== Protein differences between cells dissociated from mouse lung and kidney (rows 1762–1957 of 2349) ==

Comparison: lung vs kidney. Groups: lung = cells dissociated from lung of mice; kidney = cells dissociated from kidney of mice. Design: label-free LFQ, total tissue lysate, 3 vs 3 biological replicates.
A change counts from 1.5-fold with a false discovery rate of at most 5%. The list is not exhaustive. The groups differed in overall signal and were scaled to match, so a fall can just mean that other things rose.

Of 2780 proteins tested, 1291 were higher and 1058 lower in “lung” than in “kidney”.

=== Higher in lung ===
Eif5a/Eif5a2 (Eukaryotic translation initiation factor 5A-1): 2.5×, 3/3 agree; Hmgb2 (High mobility group protein B2): 2.5×, 3/3 agree; Elob (Elongin-B): 2.5×, 3/3 agree; Rpl21 (Large ribosomal subunit protein eL21): 2.5×, 3/3 agree; Psmb6 (Proteasome subunit beta type-6): 2.5×, 3/3 agree; Pgp (Glycerol-3-phosphate phosphatase): 2.5×, 3/3 agree; Top2b (DNA topoisomerase 2-beta): 2.5×, 3/3 agree; Map2k1 (Dual specificity mitogen-activated protein kinase kinase 1): 2.5×, 3/3 agree; Mri1 (Methylthioribose-1-phosphate isomerase): 2.5×, 3/3 agree; Gsto1 (Glutathione S-transferase omega-1): 2.4×, 3/3 agree; Psmc5 (26S proteasome regulatory subunit 8): 2.4×, 3/3 agree; Rps19 (Small ribosomal subunit protein eS19): 2.4×, 3/3 agree; Rps5 (Small ribosomal subunit protein uS7): 2.4×, 3/3 agree.
Blvra (Biliverdin reductase A): 2.4×, 3/3 agree; Rps7 (Small ribosomal subunit protein eS7): 2.4×, 3/3 agree; Snx12 (Sorting nexin-12): 2.4×, 3/3 agree; Itgav (Integrin alpha-V): 2.4×, 3/3 agree; Scfd1 (Sec1 family domain-containing protein 1): 2.4×, 3/3 agree; Rpl34 (Large ribosomal subunit protein eL34): 2.4×, 3/3 agree; Scarb2 (Lysosome membrane protein 2): 2.4×, 3/3 agree; Hnrnph1 (Heterogeneous nuclear ribonucleoprotein H): 2.4×, 3/3 agree; Fkbp1a (Peptidyl-prolyl cis-trans isomerase FKBP1A): 2.3×, 3/3 agree; Rragc/Rragd (Ras-related GTP-binding protein C): 2.3×, 3/3 agree; Endod1 (Endonuclease domain-containing 1 protein): 2.3×, 3/3 agree; Nploc4 (Nuclear protein localization protein 4 homolog): 2.3×, 3/3 agree; Akr1b7 (Aldo-keto reductase family 1 member B7): 2.3×, 3/3 agree.
Hnrnpd (Heterogeneous nuclear ribonucleoprotein D0): 2.3×, 3/3 agree; Sec23b (Protein transport protein Sec23B): 2.3×, 3/3 agree; Cmpk1 (UMP-CMP kinase): 2.3×, 3/3 agree; Rpl13 (Large ribosomal subunit protein eL13): 2.3×, 3/3 agree; Gnb2 (Guanine nucleotide-binding protein G(I)/G(S)/G(T) subunit beta-2): 2.3×, 3/3 agree; Rab27a (Ras-related protein Rab-27A): 2.3×, 3/3 agree; Ctbp1 (C-terminal-binding protein 1): 2.3×, 3/3 agree; Ralb (Ras-related protein Ral-B): 2.3×, 3/3 agree; Vti1b (Vesicle transport through interaction with t-SNAREs homolog 1B): 2.3×, 3/3 agree; Rer1 (Protein RER1): 2.3×, 3/3 agree; Rps11 (Small ribosomal subunit protein uS17): 2.3×, 3/3 agree; Arl6ip1 (ADP-ribosylation factor-like protein 6-interacting protein 1): 2.3×, 3/3 agree; Rpl18 (Large ribosomal subunit protein eL18): 2.3×, 3/3 agree.
Pcmt1 (Protein-L-isoaspartate(D-aspartate) O-methyltransferase): 2.3×, 3/3 agree; Rps18 (Small ribosomal subunit protein uS13): 2.3×, 3/3 agree; Ube2g2 (Ubiquitin-conjugating enzyme E2 G2): 2.3×, 3/3 agree; Nme1 (Nucleoside diphosphate kinase A): 2.3×, 3/3 agree; Ano6 (Anoctamin-6): 2.3×, 3/3 agree; Actc1 (Actin, alpha cardiac muscle 1): 2.3×, 3/3 agree; Pmm2 (Phosphomannomutase 2): 2.2×, 3/3 agree; Casp3 (Caspase-3): 2.2×, 3/3 agree; Hnrnpf (Heterogeneous nuclear ribonucleoprotein F): 2.2×, 3/3 agree; Pgrmc2 (Membrane-associated progesterone receptor component 2): 2.2×, 3/3 agree; Chmp4b (Charged multivesicular body protein 4b): 2.2×, 3/3 agree; Tpp1 (Tripeptidyl-peptidase 1): 2.2×, 3/3 agree; Ptgr1 (Prostaglandin reductase 1): 2.2×, 3/3 agree.
Hpx (Hemopexin): 2.2×, 3/3 agree; Snap23 (Synaptosomal-associated protein 23): 2.2×, 3/3 agree; Glb1 (Beta-galactosidase): 2.2×, 3/3 agree; Pycr2 (Pyrroline-5-carboxylate reductase 2): 2.2×, 3/3 agree; Prkcsh (Glucosidase 2 subunit beta): 2.2×, 3/3 agree; Arsb (Arylsulfatase B): 2.2×, 3/3 agree; Stxbp3 (Syntaxin-binding protein 3): 2.2×, 3/3 agree; Vps4b (Vacuolar protein sorting-associated protein 4B): 2.2×, 3/3 agree; Hras (GTPase HRas): 2.2×, 3/3 agree; Rbm39 (RNA-binding protein 39): 2.2×, 3/3 agree; Lamtor5 (Ragulator complex protein LAMTOR5): 2.2×, 3/3 agree; Hnrnpa3 (Heterogeneous nuclear ribonucleoprotein A3): 2.2×, 3/3 agree; Prdx4 (Peroxiredoxin-4): 2.2×, 3/3 agree.
H6pd (GDH/6PGL endoplasmic bifunctional protein): 2.2×, 3/3 agree.

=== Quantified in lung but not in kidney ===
Fkbp15 (FK506-binding protein 15): 3/3 replicates; Ptp4a2 (Protein tyrosine phosphatase type IVA 2): 3/3 replicates; Sec62 (Translocation protein SEC62): 3/3 replicates; Ptk2b (Protein-tyrosine kinase 2-beta): 3/3 replicates; Rangap1 (Ran GTPase-activating protein 1): 3/3 replicates; Arid1a (AT-rich interactive domain-containing protein 1A): 3/3 replicates; Plekho2 (Pleckstrin homology domain-containing family O member 2): 3/3 replicates; Kcnab2 (Voltage-gated potassium channel subunit beta-2): 3/3 replicates; Rab32 (Ras-related protein Rab-32): 3/3 replicates; Epn1 (Epsin-1): 3/3 replicates; Btf3 (Transcription factor BTF3): 3/3 replicates; Ist1 (IST1 homolog): 3/3 replicates; Mcm5 (DNA replication licensing factor MCM5): 3/3 replicates; Sptlc2 (Serine palmitoyltransferase 2): 3/3 replicates; Stxbp1 (Syntaxin-binding protein 1): 3/3 replicates; Slc39a7 (Zinc transporter SLC39A7): 3/3 replicates; Erbin (Erbin): 3/3 replicates; Pik3ap1 (Phosphoinositide 3-kinase adapter protein 1): 3/3 replicates; Nhlrc3 (NHL repeat-containing protein 3): 3/3 replicates; Lsm6 (U6 snRNA-associated Sm-like protein LSm6): 3/3 replicates; G3bp2 (Ras GTPase-activating protein-binding protein 2): 3/3 replicates; Qki (KH domain-containing RNA-binding protein QKI): 3/3 replicates.
Slc43a1 (Large neutral amino acids transporter small subunit 3): 3/3 replicates; Gmpr (GMP reductase 1): 3/3 replicates; Cln5 (Bis(monoacylglycero)phosphate synthase CLN5): 3/3 replicates; Pdcl3 (Phosducin-like protein 3): 3/3 replicates; Ear2 (Eosinophil cationic protein 2): 3/3 replicates; Clip1 (CAP-Gly domain-containing linker protein 1): 3/3 replicates; Dok3 (Docking protein 3): 3/3 replicates; Actr1b (Beta-centractin): 3/3 replicates; Cd68 (Macrosialin): 3/3 replicates; S100a4 (Protein S100-A4): 3/3 replicates; Xdh (Xanthine dehydrogenase/oxidase): 3/3 replicates; Ube2v2 (Ubiquitin-conjugating enzyme E2 variant 2): 3/3 replicates; Serpinc1 (Antithrombin-III): 3/3 replicates; Gosr1 (Golgi SNAP receptor complex member 1): 3/3 replicates; Fdps (Farnesyl pyrophosphate synthase): 3/3 replicates; Hspa2 (Heat shock-related 70 kDa protein 2): 3/3 replicates; Hip1 (Huntingtin-interacting protein 1): 3/3 replicates; Dimt1 (Dimethyladenosine transferase): 3/3 replicates; Abcg1 (ATP-binding cassette sub-family G member 1): 3/3 replicates; Os9 (Protein OS-9): 3/3 replicates; Prune1 (Exopolyphosphatase PRUNE1): 3/3 replicates; Gmppa (Mannose-1-phosphate guanylyltransferase regulatory subunit alpha): 3/3 replicates.
Tmcc2 (Transmembrane and coiled-coil domains protein 2): 3/3 replicates; Stk38 (Serine/threonine-protein kinase 38): 3/3 replicates; Afdn (Afadin): 3/3 replicates; Kras (GTPase KRas): 3/3 replicates; Chordc1 (Cysteine and histidine-rich domain-containing protein 1): 3/3 replicates; Clec2d (C-type lectin domain family 2 member D): 3/3 replicates; Lnpk (Endoplasmic reticulum junction formation protein lunapark): 3/3 replicates; Lrrc57 (Leucine-rich repeat-containing protein 57): 3/3 replicates; Abr (Active breakpoint cluster region-related protein): 3/3 replicates; Snrpd1 (Small nuclear ribonucleoprotein Sm D1): 3/3 replicates; Nasp (Nuclear autoantigenic sperm protein): 3/3 replicates; Gpsm3 (G-protein-signaling modulator 3): 3/3 replicates; Aacs (Acetoacetyl-CoA synthetase): 3/3 replicates; Ctse (Cathepsin E): 3/3 replicates; Ocln (Occludin): 3/3 replicates; Abhd5 (1-acylglycerol-3-phosphate O-acyltransferase ABHD5): 3/3 replicates; Enpp5 (Ectonucleotide pyrophosphatase/phosphodiesterase family member 5): 3/3 replicates; Ppp3r1 (Calcineurin subunit B type 1): 3/3 replicates; Farp1 (FERM, ARHGEF and pleckstrin domain-containing protein 1): 3/3 replicates; Aldh16a1 (Aldehyde dehydrogenase family 16 member A1): 3/3 replicates; Ighg2b (Immunoglobulin heavy constant gamma 2B): 3/3 replicates.

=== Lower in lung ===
Rab18 (Ras-related protein Rab-18): 2.8×, 3/3 agree; Park7 (Parkinson disease protein 7 homolog): 2.8×, 3/3 agree; Spryd4 (SPRY domain-containing protein 4): 2.8×, 3/3 agree; Timm13 (Mitochondrial import inner membrane translocase subunit Tim13): 2.8×, 3/3 agree; Dlst (Dihydrolipoyllysine-residue succinyltransferase component of 2-oxoglutarate dehydrogenase complex, mitochondrial): 2.8×, 3/3 agree; Mdh2 (Malate dehydrogenase, mitochondrial): 2.8×, 3/3 agree; Hdhd5 (Haloacid dehalogenase-like hydrolase domain-containing 5): 2.7×, 3/3 agree; Evl (Ena/VASP-like protein): 2.7×, 3/3 agree; Gng12 (Guanine nucleotide-binding protein G(I)/G(S)/G(O) subunit gamma-12): 2.7×, 3/3 agree; Magt1 (Dolichyl-diphosphooligosaccharide--protein glycosyltransferase subunit MAGT1): 2.7×, 3/3 agree; Smpd2 (Sphingomyelin phosphodiesterase 2): 2.7×, 2/2 agree; Uqcrc2 (Cytochrome b-c1 complex subunit 2, mitochondrial): 2.7×, 3/3 agree; Txnrd2 (Thioredoxin reductase 2, mitochondrial): 2.7×, 3/3 agree.
Ptgr3 (Prostaglandin reductase-3): 2.7×, 3/3 agree; Atp6v1a (V-type proton ATPase catalytic subunit A): 2.7×, 3/3 agree; Ahcy (Adenosylhomocysteinase): 2.7×, 3/3 agree; Pmpca (Mitochondrial-processing peptidase subunit alpha): 2.6×, 3/3 agree; Irgm1 (Immunity-related GTPase family M protein 1): 2.6×, 3/3 agree; Sod2 (Superoxide dismutase [Mn], mitochondrial): 2.6×, 3/3 agree; Ttc38 (Tetratricopeptide repeat protein 38): 2.6×, 3/3 agree; Pcbd2 (Pterin-4-alpha-carbinolamine dehydratase 2): 2.6×, 3/3 agree; H1-2 (Histone H1.2): 2.6×, 3/3 agree; Gnpda1 (Glucosamine-6-phosphate deaminase 1): 2.6×, 3/3 agree; Ca14 (Carbonic anhydrase 14): 2.6×, 3/3 agree; Aldh3a2 (Aldehyde dehydrogenase family 3 member A2): 2.6×, 3/3 agree; Ccdc90b (Coiled-coil domain-containing protein 90B, mitochondrial): 2.6×, 2/2 agree.
Yme1l1 (ATP-dependent zinc metalloprotease YME1L1): 2.6×, 3/3 agree; Gc (Vitamin D-binding protein): 2.5×, 3/3 agree; Tgm2 (Protein-glutamine gamma-glutamyltransferase 2): 2.5×, 3/3 agree; Hibch (3-hydroxyisobutyryl-CoA hydrolase, mitochondrial): 2.5×, 3/3 agree; Mtpap (Poly(A) RNA polymerase, mitochondrial): 2.5×, 3/3 agree; Xpnpep3 (Xaa-Pro aminopeptidase 3): 2.5×, 3/3 agree; Gltp (Glycolipid transfer protein): 2.5×, 3/3 agree; Cs (Citrate synthase, mitochondrial): 2.5×, 3/3 agree; Q8VE95 (UPF0598 protein C8orf82 homolog): 2.5×, 3/3 agree; Mdh1 (Malate dehydrogenase, cytoplasmic): 2.5×, 3/3 agree; Acp6 (Lysophosphatidic acid phosphatase type 6): 2.5×, 3/3 agree; Slc25a22 (Mitochondrial glutamate carrier 1): 2.5×, 3/3 agree; Chchd3 (MICOS complex subunit Mic19): 2.5×, 3/3 agree.
Gadd45gip1 (Large ribosomal subunit protein mL64): 2.5×, 3/3 agree; Atp5f1e (ATP synthase F(1) complex subunit epsilon, mitochondrial): 2.5×, 3/3 agree; Acot2 (Acyl-coenzyme A thioesterase 2, mitochondrial): 2.5×, 3/3 agree; Sars2 (Serine--tRNA ligase, mitochondrial): 2.5×, 3/3 agree; Ndufa4 (Cytochrome c oxidase subunit NDUFA4): 2.4×, 3/3 agree; Selenom (Selenoprotein M): 2.4×, 2/2 agree; Sptlc1 (Serine palmitoyltransferase 1): 2.4×, 3/3 agree; Atp6v1c1 (V-type proton ATPase subunit C 1): 2.4×, 3/3 agree; Fech (Ferrochelatase, mitochondrial): 2.4×, 3/3 agree; Cat (Catalase): 2.4×, 3/3 agree; Sco2 (Protein SCO2 homolog, mitochondrial): 2.4×, 2/2 agree; As3mt (Arsenite methyltransferase): 2.4×, 3/3 agree; Mthfd1 (C-1-tetrahydrofolate synthase, cytoplasmic): 2.4×, 3/3 agree.
Skp1 (S-phase kinase-associated protein 1): 2.4×, 3/3 agree; Fxn (Frataxin, mitochondrial): 2.4×, 3/3 agree; Slc12a7 (Solute carrier family 12 member 7): 2.4×, 3/3 agree; Fam210a (Protein FAM210A): 2.4×, 3/3 agree; Mtif2 (Translation initiation factor IF-2, mitochondrial): 2.4×, 3/3 agree; Atp5f1d (ATP synthase F(1) complex subunit delta, mitochondrial): 2.4×, 3/3 agree; Adh1 (Alcohol dehydrogenase 1): 2.4×, 3/3 agree; Ufl1 (E3 UFM1-protein ligase 1): 2.4×, 3/3 agree; Ahcyl2 (Putative adenosylhomocysteinase 3): 2.4×, 3/3 agree; Pklr (Pyruvate kinase PKLR): 2.4×, 3/3 agree; Got1 (Aspartate aminotransferase, cytoplasmic): 2.3×, 3/3 agree; Htra2 (Serine protease HTRA2, mitochondrial): 2.3×, 3/3 agree; Coq7 (NADPH-dependent 3-demethoxyubiquinone 3-hydroxylase, mitochondrial): 2.3×, 3/3 agree.